# VIT_11s0016g03720 Aspartate aminotransferase in Vitis vinifera [D7TBL7]

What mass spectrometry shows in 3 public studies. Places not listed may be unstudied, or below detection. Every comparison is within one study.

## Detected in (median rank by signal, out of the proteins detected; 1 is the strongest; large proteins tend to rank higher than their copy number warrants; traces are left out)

• berry skin  #110 of 1000 (1 study)
• berry skin (Vitis vinifera with Vitis berlandieri with Vitis riparia)  #120 of 1000 (1 study)
• leaf petiole (Vitis vinifera with Grapevine red blotch virus)  #250 of 4000 (1 study)
• leaf petiole  #300 of 3900 (1 study)
• berry skin (Vitis vinifera with Vitis labrusca)  #170 of 820 (1 study)
• berry mesocarp  #380 of 1400 (1 study)
• leaf (Vitis vinifera with Grapevine red blotch virus)  #1300 of 3000 (1 study)
• leaf  #1300 of 2900 (1 study)
• young leaf (Vitis vinifera with Grapevine red blotch virus)  #1200 of 2400 (1 study)
• young leaf  #1300 of 2400 (1 study)